## Zea mays ZEAMMB73_Zm00001d018965 (Xylanase inhibitor protein 1) [A0A1D6HTN8]

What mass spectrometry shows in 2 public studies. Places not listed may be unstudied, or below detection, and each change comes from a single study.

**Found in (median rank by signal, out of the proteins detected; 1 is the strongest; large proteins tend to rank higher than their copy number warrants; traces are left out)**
* callus — rank 310 of 1400 (1 study)

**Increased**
* callus induced from immature embryo (one month) vs immature embryo, in callus induced in culture from immature zygotic embryos of maize Tuxpeño VS-535 vs immature zygotic embryos of maize Tuxpeño VS-535: quantified only in Callus from immature (n=3)
* callus induced from mature embryo (one month) vs mature embryo, in callus induced in culture from mature zygotic embryos of maize Tuxpeño VS-535 vs mature zygotic embryos of maize Tuxpeño VS-535: quantified only in Callus from mature (n=3)
* PEG osmotic stress vs control in tolerant line, in leaves of popcorn maize seedlings of the osmotic-tolerant inbred line 1824-2: quantified only in Tolerant PEG (n=3)